== Pdk4, [Pyruvate dehydrogenase (acetyl-transferring)] kinase isozyme 4, mitochondrial, Mus musculus ==

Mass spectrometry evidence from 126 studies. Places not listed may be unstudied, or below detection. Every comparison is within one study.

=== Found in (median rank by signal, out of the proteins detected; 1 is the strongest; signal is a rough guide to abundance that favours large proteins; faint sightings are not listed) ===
* heart infarct border zone: #350 of 2900 (1 study)
* adipose tissue: #590 of 6500 (1 study)
* brown adipose tissue: #520 of 3800 (12 studies, middle half 380 to 710)
* heart left ventricle: #650 of 4600 (4 studies, 580 to 1200)
* right ventricle: #800 of 4800 (4 studies, 620 to 980)
* soleus muscle: #690 of 3500 (8 studies, middle half 480 to 840)
* subcutaneous adipose tissue: #940 of 6200 (2 studies, 800 to 1100)
* cardiomyocytes: #530 of 1800 (3 studies, 390 to 560)
* skeletal muscle fibers: #450 of 1200 (2 studies, 220 to 680)
* left ventricle: #1000 of 4700 (6 studies, 720 to 1700)
* extensor digitorum longus muscle: #870 of 3400 (2 studies, 690 to 1000)
* skeletal muscle: #980 of 3500 (14 studies, middle half 530 to 1800)
* gonadal white adipocytes: #1600 of 7600 (1 study)
* heart: #1100 of 3500 (34 studies, middle half 840 to 1400)
* muscle-tendon junction: #1100 of 3400 (1 study)
* quadriceps muscle: #1100 of 3100 (3 studies, 980 to 1400)
* tibialis anterior muscle: #910 of 2000 (3 studies, 800 to 1200)
* diaphragm: #1600 of 6100 (1 study)
* right atrium: #1600 of 5500 (2 studies, 940 to 2200)
* gastrocnemius muscle: #1300 of 3400 (5 studies, 510 to 1700)
* muscle: #1300 of 3500 (2 studies, 1200 to 1400)
* triceps brachii muscle: #1000 of 2000 (1 study)
* left atrium: #1700 of 5300 (2 studies, 1000 to 2300)
* tendon: #1400 of 3600 (1 study)
* visceral adipose tissue: #1900 of 6300 (2 studies, 1200 to 2600)
* rectus femoris muscle: #1400 of 2700 (1 study)
* aorta: #2400 of 4200 (2 studies, 2200 to 2700)
* epididymal white adipose tissue: #2900 of 4800 (3 studies, 1900 to 3400)
* thoracic aorta: #4200 of 7900 (1 study)
* colon: #4100 of 6600 (2 studies, 2000 to 6100)
* C2C12 cells: #4500 of 7200 (1 study)
* hepatocytes: #4500 of 7100 (2 studies, 4200 to 4700)
* subcutaneous white adipose tissue: #4200 of 6100 (1 study)
* liver sinusoidal endothelial cells: #4500 of 6500 (1 study)
* intestinal epithelial cells: #5000 of 7300 (1 study)
* lung: #6600 of 9700 (1 study)

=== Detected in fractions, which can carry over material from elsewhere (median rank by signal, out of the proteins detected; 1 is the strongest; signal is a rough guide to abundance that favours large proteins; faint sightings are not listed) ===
* skeletal muscle, mitochondria: #190 of 1000 (1 study)
* heart, mitochondria: #240 of 1500 (4 studies, 180 to 460)
* brown adipose tissue, mitochondria: #210 of 1100 (7 studies, 110 to 510)
* skeletal muscle, insoluble fraction: #330 of 1800 (1 study)
* heart, membranes: #930 of 4900 (1 study)
* heart left ventricle, soluble fraction: #1100 of 5500 (1 study)
* gastrocnemius muscle, soluble fraction: #1100 of 4300 (1 study)

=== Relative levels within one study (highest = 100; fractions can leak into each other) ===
* brown adipose tissue mitochondria 100, heart mitochondria 53, kidney mitochondria 7, liver mitochondria 3
* right ventricle 100, left ventricle 79, right atrium 45, left atrium 39
* skeletal muscle 100, heart 71, subcutaneous white adipose tissue 30, gonadal adipose tissue 26, down to stomach 13

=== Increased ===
* voluntary wheel running vs sedentary, male mice at ZT16 [biceps femoris muscle of young mice]: 1.5× (n=3)
* voluntary wheel running vs sedentary, female mice at ZT16 [biceps femoris muscle of young mice]: 1.8× (n=3)
* cold (6 °C) for 3 days vs thermoneutrality (30 °C) [crude mitochondrial fraction from brown adipose tissue of adult mice]: 1.9× (n=3)
* high-fat diet vs normal chow diet [interscapular brown adipose tissue of mice]: 1.5× (n=4)
* 12 weeks high-fat diet vs chow diet, in wild type [brown adipose tissue of mice]: 2× (n=4)
* MCD knockout vs wild type [heart of mice]: 1.6× (n=3)
* Clpp knockout vs wild type [heart mitochondria isolated from 17-week-old mice]: 2.5× (n=3)
* Polrmt knockout vs control [Percoll-purified mitochondria from hearts of mice]: 2.5× (n=9)
* 6-AN/Cys@ZIF-8 (24 h) vs untreated [mouse Hepa1-6 hepatoma cells]: 2.6× (n=4)
* Lrrc58 siRNA A vs scramble siRNA [primary hepatocytes isolated from mouse liver, cultured]: 1.5× (n=5)
* Lrrc58 siRNA B vs scramble siRNA [primary hepatocytes isolated from mouse liver, cultured]: 1.4× (n=5)
* 30% caloric restriction vs ad libitum feeding, both with vehicle [kidney of adult male C57Bl6 mice]: quantified only in restriction + vehicle (n=5)
* sepsis-associated acute kidney injury vs sepsis without kidney injury, both 24 h after LPS [kidney of adult male C57BL/6 mice]: 66× (n=6)
* ischemia-reperfusion injury vs sham, both on control diet [kidney of male mice]: 15× (n=3)
* ischemia-reperfusion injury vs sham, both on methionine-deprived diet [kidney of male mice]: 2.8× (n=3)
* anti-THSD7A IgG vs control IgG, in wild-type mice [isolated glomeruli of mice]: 1.7× (n=7)
* high-fat diet and L-NAME vs standard chow diet [left ventricle of adult mice]: 4.6× (n=5)
* high-fat diet, L-NAME and chronic hypoxia vs standard chow diet [left ventricle of adult mice]: 4× (n=5)
* CDAHFD vs regular chow [liver of mice]: quantified only in CDAHFD (n=6)
* Coasy ASO vs control ASO, both on CDAHFD [liver of mice]: 6.2× (n=6)
* voluntary wheel running vs sedentary, female mice at ZT16 [quadriceps muscle of young mice]: 1.7× (n=3)
* high-fat diet and L-NAME vs standard chow diet [right ventricle of adult mice]: 3.3× (n=4)
* high-fat diet, L-NAME and chronic hypoxia vs standard chow diet [right ventricle of adult mice]: 2.1× (n=4)
* p300/CBP double knockout (day 5) vs wild type [tibialis anterior skeletal muscle of adult mice]: 1.6× (n=3)
* C26 cancer cachexia vs saline-injected control [myofibrillar fraction of gastrocnemius muscle of male CD2F1 mice]: 22× (n=6)
* high-fat diet vs control diet [subcutaneous white adipose tissue of adult male C57BL/6 mice]: 3.5× (n=6)
* cold (5 °C) vs thermoneutral (30 °C), 3 weeks [subcutaneous white adipose tissue of male C57BL/6J mice]: 14× (n=5)

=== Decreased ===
* medium from Atg7 knockout adipocytes vs medium from wild type adipocytes, both on high-fat diet [medium conditioned for 24 h by gonadal white adipose tissue adipocytes from high-fat-diet-fed mice]: 4.2× (n=4)
* Tfam knockout vs control [Percoll-purified mitochondria from hearts of mice]: 1.5× (n=2)
* Lrpprc knockout vs control [Percoll-purified mitochondria from hearts of mice]: 1.6× (n=3)
* Rbm20-R636Q homozygous (DCM) vs wild type, both given PBS [hearts of mice]: 1.7× (n=4)
* Rbm20 P635L knock-in vs wild type [NP-40 soluble fraction of left ventricles of 14-17 week old mice]: 1.7× (n=6)
* Rbm20 R636Q knock-in vs wild type [NP-40 soluble fraction of left ventricles of 14-17 week old mice]: 1.7× (n=6)
* 4 weeks vs 1 week of age [liver of C57BL/6J mice]: quantified only in 1 week (n=10)
* hepatocyte Tsc1 knockout vs wild type [livers of adult female mice after 24 h fasting]: 1.5× (n=4)
* hepatocyte Tsc1 knockout with RagA GTP vs wild type [livers of adult female mice after 24 h fasting]: 3.4× (n=4)
* advanced NASH (fibrotic) vs normal [liver of mice]: 1.8× (n=8)
* Pkp2 conditional knockout vs control [right ventricle of mice]: 1.3× (n=5)
* chronic hypoxia vs standard chow diet (normoxia) [right ventricle of adult mice]: 1.7× (n=4)
* chronic hypoxia added to high-fat diet and L-NAME vs high-fat diet and L-NAME alone [right ventricle of adult mice]: 1.6× (n=5)

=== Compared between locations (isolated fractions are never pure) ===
* heart vs brown adipose tissue [Mus musculus mitochondria]: 1.9× lower (n=5)
* heart vs skeletal muscle mitochondria, fed [Mus musculus mitochondria]: 1.6× lower (n=5)
* left atrium vs left ventricle [heart tissue of mice]: 1.9× lower (n=3)
* liver vs heart [Mus musculus mitochondria]: 20× lower (n=5)
* right atrium vs right ventricle [heart tissue of mice]: 2.2× lower (n=3)
* type IIb vs type I fibers [myosin-heavy-chain-immunolabeled, laser-microdissected skeletal muscle fibers from soleus and tibialis anterior of wild-type mice]: 2.6× lower (n=15)
* type IIx vs type IIb fibers [myosin-heavy-chain-immunolabeled, laser-microdissected skeletal muscle fibers from soleus and tibialis anterior of wild-type mice]: 2.7× higher (n=13)